== Zea mays HIR3 (Hypersensitive induced reaction3) ==

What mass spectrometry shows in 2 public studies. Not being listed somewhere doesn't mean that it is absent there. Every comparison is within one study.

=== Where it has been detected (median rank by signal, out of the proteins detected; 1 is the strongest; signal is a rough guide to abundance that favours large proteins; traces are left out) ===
leaf	no. 740 of 1200 (1 study)
root	no. 860 of 1600 (2 studies, 450 to 1300)

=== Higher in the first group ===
low nitrogen (10% N) vs high nitrogen (100% N) [roots of popcorn inbred line P2 (high nitrogen use efficiency) at V6 stage]: 2.9x (n=3)
low nitrogen (10% N) vs high nitrogen (100% N) [roots of popcorn inbred line L80 (low nitrogen use efficiency) at V6 stage]: 6.4x (n=3)